== IL17RC (Interleukin-17 receptor C), Homo sapiens ==

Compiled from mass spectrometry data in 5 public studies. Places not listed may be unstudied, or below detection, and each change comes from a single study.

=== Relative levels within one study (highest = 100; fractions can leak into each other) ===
HCC1419 cells 100, MDA-MB-157 cells 78, T47D cells 72, HCC1143 cells 63, down to CAL-51 cells 32
HCC2157 cells 100, MDA-MB-453 cells 87, HCC1599 cells 67, SUM185PE cells 57, down to MDA-MB-468 cells 38

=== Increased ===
gefitinib (48 h) vs untreated, both with control siRNA — human A431 epidermoid carcinoma cells — 1.4-fold (n=3)
day 1 vs day 0 of neuronal differentiation — H9 human embryonic stem cells differentiating into induced neurons by NGN2 induction — 1.3-fold (n=2)
day 2 vs day 0 of neuronal differentiation — H9 human embryonic stem cells differentiating into induced neurons by NGN2 induction — 2.2-fold (n=2)
day 4 vs day 0 of neuronal differentiation — H9 human embryonic stem cells differentiating into induced neurons by NGN2 induction — 2.1-fold (n=2)
day 6 vs day 0 of neuronal differentiation — H9 human embryonic stem cells differentiating into induced neurons by NGN2 induction — 2.5-fold (n=2); this study has 3 more such comparisons

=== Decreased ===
compound T (48 h) vs DMSO — human PC3 cells — 1.5-fold (n=3)